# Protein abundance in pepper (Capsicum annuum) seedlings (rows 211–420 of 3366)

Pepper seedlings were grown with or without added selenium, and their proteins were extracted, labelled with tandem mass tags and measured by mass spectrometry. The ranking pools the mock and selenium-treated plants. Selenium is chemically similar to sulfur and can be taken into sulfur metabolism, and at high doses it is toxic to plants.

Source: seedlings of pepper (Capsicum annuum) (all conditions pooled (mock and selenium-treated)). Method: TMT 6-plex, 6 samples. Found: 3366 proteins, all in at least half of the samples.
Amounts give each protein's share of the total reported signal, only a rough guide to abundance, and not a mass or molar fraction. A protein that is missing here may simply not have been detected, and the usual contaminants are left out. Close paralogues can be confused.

gene,protein,abundance (%)
T459_25303,Tubulin beta chain,0.09
T459_24321,Beta-galactosidase,0.089
T459_32996,"Long chain acyl-CoA synthetase 7, peroxisomal",0.088
T459_27877,"ADP,ATP carrier protein 1, mitochondrial",0.088
T459_18873,Polygalacturonase inhibitor,0.088
T459_17104,"ATP synthase subunit b, chloroplastic",0.088
T459_06871,"Peptidyl-prolyl cis-trans isomerase CYP38, chloroplastic",0.087
T459_33283,"1,4-dihydroxy-2-naphthoyl-CoA synthase",0.087
T459_15282,Serine hydroxymethyltransferase,0.087
T459_20486,Heme-binding protein 2-like,0.087
T459_13668,Villin-2,0.086
T459_00264,Aminopeptidase N,0.086
T459_12781,Glucose-6-phosphate isomerase,0.086
T459_25378,"Transketolase, chloroplastic",0.086
T459_24835,14-3-3 protein 9,0.086
T459_15202,Protein disulfide-isomerase,0.086
T459_15898,40S ribosomal protein S4,0.086
psaC,Photosystem I iron-sulfur center,0.085
T459_20956,Fructose-bisphosphate aldolase,0.085
T459_23974,Gnk2-homologous domain-containing protein,0.085
T459_07473,"Glutathione reductase, cytosolic",0.084
T459_09466,D-3-phosphoglycerate dehydrogenase,0.084
T459_15082,Ferritin,0.084
T459_22355,Monodehydroascorbate reductase,0.084
T459_05318,"Chlorophyll a-b binding protein, chloroplastic",0.083
T459_16601,"L-ascorbate peroxidase 1, cytosolic",0.083
T459_10620,Nuclear protein,0.083
T459_12702,14-3-3-like protein,0.083
T459_18277,"Protein TOC75, chloroplastic",0.083
T459_02593,Subtilisin-like protease SBT1.9,0.083
T459_22470,Enolase,0.083
T459_00513,FAM10 family protein,0.082
T459_23801,"Thioredoxin M-type, chloroplastic",0.082
T459_22341,"UPF0603 protein, chloroplastic",0.082
T459_00299,"Glutamate--cysteine ligase, chloroplastic",0.082
T459_29709,"ACT domain-containing protein DS12, chloroplastic",0.081
T459_03460,beta-galactosidase,0.081
T459_05559,"30S ribosomal protein S5, chloroplastic",0.081
T459_32435,"ATP phosphoribosyltransferase 1, chloroplastic",0.081
psbD,Photosystem II D2 protein,0.081
T459_23141,Acetyl-coenzyme A carboxylase carboxyl transferase subunit alpha,0.081
T459_27131,"Alpha-1,4-glucan-protein synthase",0.081
T459_08060,Remorin,0.08
T459_28788,Beta-galactosidase,0.08
T459_24695,Ribonuclease,0.08
T459_10910,Malonate--CoA ligase,0.08
T459_16615,2-isopropylmalate synthase B,0.08
T459_10675,"Magnesium protoporphyrin IX methyltransferase, chloroplastic",0.079
T459_28425,Indole-3-acetaldehyde oxidase,0.079
T459_23325,"Chloroplast stem-loop binding protein of 41 kDa a, chloroplastic",0.079
rps3,"30S ribosomal protein S3, chloroplastic",0.079
T459_13994,Chorismate synthase,0.079
T459_11118,"Chlorophyll a-b binding protein, chloroplastic",0.078
T459_27729,Protein SIEVE ELEMENT OCCLUSION B-like,0.078
T459_32135,Proteasome subunit alpha type,0.078
T459_33609,Aspartic proteinase,0.078
T459_25896,GDSL esterase/lipase CPRD49,0.078
T459_31928,"Malate dehydrogenase, glyoxysomal",0.078
T459_24846,Acyl-coenzyme A oxidase,0.078
T459_10457,"Geranylgeranyl diphosphate reductase, chloroplastic",0.077
T459_12468,Peroxidase,0.077
T459_07591,"Chaperonin CPN60-2, mitochondrial",0.077
T459_17978,60S ribosomal protein L9,0.077
T459_24558,"Thylakoid lumenal 16.5 kDa protein, chloroplastic",0.077
T459_31516,Alpha-L-arabinofuranosidase B arabinose-binding domain-containing protein,0.077
T459_12719,"Thylakoid lumenal 29 kDa protein, chloroplastic",0.077
T459_21261,PDZ domain-containing protein,0.077
T459_01122,60S ribosomal protein L7,0.077
T459_04458,Obg-like ATPase 1,0.077
T459_32139,Putative L-ascorbate peroxidase 3,0.076
T459_09644,"Thylakoid lumenal 17.4 kDa protein, chloroplastic",0.076
T459_01922,Mitochondrial outer membrane protein porin 1,0.076
T459_19030,Pyrophosphate-energized vacuolar membrane proton pump,0.076
T459_22817,60S ribosomal protein L4,0.076
T459_05321,"Chlorophyll a-b binding protein, chloroplastic",0.076
T459_15507,40S ribosomal protein S17-3,0.076
T459_22412,Signal recognition particle protein,0.075
T459_30603,Actin-7,0.075
T459_16553,Proliferation-associated protein 2G4,0.075
T459_13095,Patatin,0.075
T459_17173,"PsbP domain-containing protein 6, chloroplastic",0.075
T459_34865,"Phenylalanine--tRNA ligase, chloroplastic/mitochondrial",0.075
T459_01536,L-idonate 5-dehydrogenase,0.075
T459_07754,Pathogenesis-related protein STH-21,0.075
T459_13518,NAD-dependent epimerase/dehydratase domain-containing protein,0.075
T459_34113,Translationally-controlled tumor protein-like protein,0.075
T459_23921,Cytochrome b6-f complex iron-sulfur subunit,0.074
T459_17725,"Delta-1-pyrroline-5-carboxylate dehydrogenase 12A1, mitochondrial",0.074
T459_33534,Polyadenylate-binding protein,0.074
T459_11065,"2-methyl-6-phytyl-1,4-hydroquinone methyltransferase, chloroplastic",0.074
T459_28442,Amidase domain-containing protein,0.074
T459_23034,"Ribulose bisphosphate carboxylase/oxygenase activase 1, chloroplastic",0.074
T459_23668,S-(hydroxymethyl)glutathione dehydrogenase,0.073
T459_31209,"Protein TIC 55, chloroplastic",0.073
T459_01391,V-type proton ATPase subunit a,0.073
T459_33170,"ACT domain-containing protein DS12, chloroplastic",0.072
T459_02814,Glutamine synthetase,0.072
T459_32428,40S ribosomal protein S12,0.072
T459_08405,Elongation factor Tu,0.072
T459_00606,"Diaminopimelate decarboxylase 2, chloroplastic",0.072
T459_29084,60S ribosomal protein L6,0.072
T459_14106,"Glutamate-1-semialdehyde 2,1-aminomutase, chloroplastic",0.072
T459_34518,Sanguinarine reductase,0.072
T459_23936,Aconitate hydratase,0.072
T459_21744,Malic enzyme,0.072
T459_07699,"Putative plastid-lipid-associated protein 6, chloroplastic",0.072
T459_21573,Lactoylglutathione lyase,0.072
T459_20470,Putative glutathione S-transferase,0.071
T459_10998,Pectinesterase,0.071
T459_26244,GDSL esterase/lipase CPRD49,0.07
TPI,Triose phosphate isomerase cytosolic isoform-like protein,0.07
T459_20221,26S proteasome non-ATPase regulatory subunit 2 homolog,0.07
T459_24158,GTP-binding nuclear protein,0.07
T459_09189,Putative calcium-binding protein CML13,0.07
T459_32095,"Triosephosphate isomerase, chloroplastic",0.07
T459_31829,5-epiaristolochene synthase,0.07
T459_26871,Dihydrolipoamide acetyltransferase component of pyruvate dehydrogenase complex,0.07
T459_09496,Protein SGT1-like protein A,0.07
T459_30405,"Chaperone protein ClpC1, chloroplastic",0.069
T459_31814,Ras-related protein Rab7,0.069
T459_07213,"Phosphate carrier protein, mitochondrial",0.069
T459_03222,Hyaluronan/mRNA-binding protein domain-containing protein,0.069
T459_13979,"50S ribosomal protein L10, chloroplastic",0.069
T459_14190,Alpha-galactosidase,0.069
T459_26430,Miraculin-like,0.069
T459_26462,"Putative plastid-lipid-associated protein 13, chloroplastic",0.069
T459_30355,Asparagine synthetase [glutamine-hydrolyzing] 2,0.069
T459_29544,Copper transport protein CCH,0.069
T459_30833,Polyadenylate-binding protein,0.069
T459_16087,Photosystem II CP43 reaction center protein,0.069
T459_34871,T-complex protein 1 subunit gamma,0.069
T459_06605,Mitochondrial outer membrane protein porin 2,0.069
T459_10711,Ketose-bisphosphate aldolase class-II family protein,0.068
T459_21143,"Thioredoxin X, chloroplastic",0.068
T459_18765,Knottins-like domain-containing protein,0.068
T459_08259,Haloacid dehalogenase-like hydrolase domain-containing protein,0.068
T459_10469,AB hydrolase-1 domain-containing protein,0.068
T459_12440,Abscisic stress-ripening protein 2,0.068
T459_33601,Uncharacterized protein,0.068
T459_03662,Ferredoxin-dependent glutamate synthase,0.068
T459_23224,Phosphoinositide phospholipase C,0.068
T459_34111,26S protease regulatory subunit 6A-like protein,0.068
T459_33981,Beta-galactosidase,0.067
T459_10102,Elongation factor Tu,0.067
T459_08743,Glucose-6-phosphate isomerase,0.067
T459_24927,Mg-protoporphyrin IX chelatase,0.067
T459_28676,Lactoylglutathione lyase,0.067
T459_11115,3-isopropylmalate dehydratase large subunit,0.067
T459_18457,"Glutaredoxin-C5, chloroplastic",0.067
T459_03385,Coatomer subunit beta,0.067
T459_19380,Glucose-6-phosphate 1-dehydrogenase,0.067
T459_32572,Ubiquitin-activating enzyme E1 2,0.067
T459_31923,Inorganic pyrophosphatase,0.067
T459_31943,"Methylmalonate-semialdehyde dehydrogenase [acylating], mitochondrial",0.067
T459_33489,"Leucine--tRNA ligase, cytoplasmic",0.067
T459_12993,Adenine phosphoribosyltransferase 5,0.066
T459_33285,NADPH-protochlorophyllide oxidoreductase,0.066
T459_31957,Pectin acetylesterase,0.066
T459_03147,Eukaryotic translation initiation factor 3 subunit B,0.066
T459_05827,"Soluble starch synthase 3, chloroplastic/amyloplastic",0.066
T459_02476,Elongation factor 1-delta,0.066
T459_01186,"Threonine--tRNA ligase, cytoplasmic",0.066
T459_05113,"Zeaxanthin epoxidase, chloroplastic",0.066
T459_06855,"50S ribosomal protein L12, chloroplastic",0.066
T459_26258,"2-Cys peroxiredoxin BAS1, chloroplastic",0.065
T459_10610,Heat shock 70 kDa protein,0.065
T459_21601,Phospholipase D,0.065
T459_03364,Putative acyl-carrier-protein S-malonyltransferase/ transferase,0.065
T459_06445,2-hydroxyacyl-CoA lyase,0.065
T459_21350,Guanosine nucleotide diphosphate dissociation inhibitor,0.065
T459_21968,"Rhodanese-like domain-containing protein 4, chloroplastic",0.065
T459_24524,Eukaryotic translation initiation factor isoform 4G-1,0.065
T459_33194,"50S ribosomal protein L5, chloroplastic",0.064
T459_23495,"Methylcrotonoyl-CoA carboxylase subunit alpha, mitochondrial",0.064
T459_33662,protein disulfide-isomerase,0.064
T459_11000,Alanine aminotransferase 2,0.064
T459_19797,Histidine kinase/HSP90-like ATPase domain-containing protein,0.064
T459_20267,Aspartate aminotransferase,0.064
T459_22242,Phototropin-2,0.064
T459_06552,Xyloglucan endotransglucosylase/hydrolase,0.064
T459_34864,Calreticulin,0.064
T459_17996,Protein argonaute 4A,0.063
T459_08525,valine--tRNA ligase,0.063
T459_33932,"2-C-methyl-D-erythritol 4-phosphate cytidylyltransferase, chloroplastic",0.063
T459_17279,26S protease regulatory subunit 7,0.063
T459_00544,Acid beta-fructofuranosidase,0.063
T459_17438,"Photosystem I reaction center subunit VI, chloroplastic",0.063
T459_33045,"Methylcrotonoyl-CoA carboxylase beta chain, mitochondrial",0.063
T459_10368,40S ribosomal protein S19,0.063
T459_02451,"Protein translocase subunit SecA, chloroplastic",0.063
T459_08714,Peptide methionine sulfoxide reductase,0.063
T459_08209,"Glyoxylate/succinic semialdehyde reductase 2, chloroplastic",0.063
T459_09942,Protein argonaute 1A,0.063
T459_10837,"Peptidyl-prolyl cis-trans isomerase CYP26-2, chloroplastic",0.063
T459_08678,Farnesyl pyrophosphate synthase 1,0.063
T459_25171,Plasma membrane-associated cation-binding protein 1,0.063
SCS,Succinate--CoA ligase,0.062
T459_29392,"Membrane-associated protein VIPP1, chloroplastic",0.062
T459_10534,Chaperone protein DnaJ,0.062
T459_03579,Phospholipase A1,0.062
T459_32015,Chaperone protein DnaJ,0.062
T459_10117,Protein NBR1 homolog,0.062
T459_21055,"Porphobilinogen deaminase, chloroplastic",0.062
T459_18150,Carbamoyl-phosphate synthase large chain,0.062
T459_20688,Ubiquitin carboxyl-terminal hydrolase,0.062
T459_08242,Sucrose synthase,0.062
T459_04473,Pyruvate kinase,0.062
T459_08654,Glutamate synthase alpha subunit C-terminal domain-containing protein,0.061
T459_04032,"Protein ABCI7, chloroplastic",0.061
T459_26741,FAD-binding FR-type domain-containing protein,0.061